Proteins co-purifying with V5-tagged wild-type FLI1 from human MEG-01 megakaryoblastic cells

FLI1 is an ETS-family transcription factor needed for megakaryocyte maturation. V5-tagged wild-type FLI1 was expressed in MEG-01 megakaryoblastic cells and pulled down with an anti-V5 antibody. The same pull-down from untransduced cells, which lack the tag, identifies proteins that bind the beads or antibody nonspecifically.

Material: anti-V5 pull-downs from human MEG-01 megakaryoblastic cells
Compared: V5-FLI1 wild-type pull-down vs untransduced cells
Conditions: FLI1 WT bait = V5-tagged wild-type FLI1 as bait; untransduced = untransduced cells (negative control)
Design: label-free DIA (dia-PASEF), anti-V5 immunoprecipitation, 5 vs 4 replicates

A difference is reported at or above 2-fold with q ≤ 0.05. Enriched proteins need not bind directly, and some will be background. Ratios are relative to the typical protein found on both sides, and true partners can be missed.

Of 1806 proteins compared, 14 were enriched.

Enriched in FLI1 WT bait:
{"Gene name": "FLI1", "Protein id": "Q01543", "Protein": "Friend leukemia integration 1 transcription factor", "Fold change": "310x", "Replicates agreeing": "5/5", "q": "9e-11"}
{"Gene name": "MSN", "Protein id": "P26038", "Protein": "Moesin", "Fold change": "5x", "Replicates agreeing": "5/5", "q": "1e-08"}
{"Gene name": "ETV6", "Protein id": "P41212", "Protein": "Transcription factor ETV6", "Fold change": "3.6x", "Replicates agreeing": "5/5", "q": "2e-10"}
{"Gene name": "CD44", "Protein id": "P16070", "Protein": "CD44 antigen", "Fold change": "2.9x", "Replicates agreeing": "5/5", "q": "6e-08"}
{"Gene name": "PPP1R18", "Protein id": "Q6NYC8", "Protein": "Phostensin", "Fold change": "2.5x", "Replicates agreeing": "5/5", "q": "5e-05"}
{"Gene name": "MYL6", "Protein id": "P60660", "Protein": "Myosin light polypeptide 6", "Fold change": "2.3x", "Replicates agreeing": "5/5", "q": 0.001}
{"Gene name": "TMOD3", "Protein id": "Q9NYL9", "Protein": "Tropomodulin-3", "Fold change": "2.3x", "Replicates agreeing": "5/5", "q": 0.001}
{"Gene name": "VIM", "Protein id": "P08670", "Protein": "Vimentin", "Fold change": "2.2x", "Replicates agreeing": "5/5", "q": 0.0005}
{"Gene name": "MYH9", "Protein id": "P35579", "Protein": "Myosin-9", "Fold change": "2.2x", "Replicates agreeing": "5/5", "q": 0.003}
{"Gene name": "PPP1R12A", "Protein id": "O14974", "Protein": "Protein phosphatase 1 regulatory subunit 12A", "Fold change": "2.1x", "Replicates agreeing": "5/5", "q": "8e-05"}
{"Gene name": "MYO1D", "Protein id": "O94832", "Protein": "Unconventional myosin-Id", "Fold change": "2.1x", "Replicates agreeing": "5/5", "q": 0.005}
{"Gene name": "PHKG2", "Protein id": "P15735", "Protein": "Phosphorylase b kinase gamma catalytic chain, liver/testis isoform", "Fold change": "2x", "Replicates agreeing": "5/5", "q": 0.0004}
{"Gene name": "MYH10", "Protein id": "P35580", "Protein": "Myosin-10", "Fold change": "2x", "Replicates agreeing": "5/5", "q": 0.004}
{"Gene name": "DBN1", "Protein id": "Q16643", "Protein": "Drebrin", "Fold change": "2x", "Replicates agreeing": "5/5", "q": 0.002}

ETV6, an ETS-family repressor known to partner with FLI1, is among the enriched proteins. Most of the other co-purifying proteins belong to the actomyosin cytoskeleton, including non-muscle myosins MYH9 and MYH10, MYL6, moesin, tropomodulin-3 and the myosin phosphatase subunit PPP1R12A. Such proteins often appear as background in pull-downs, so their enrichment alone does not establish a direct interaction.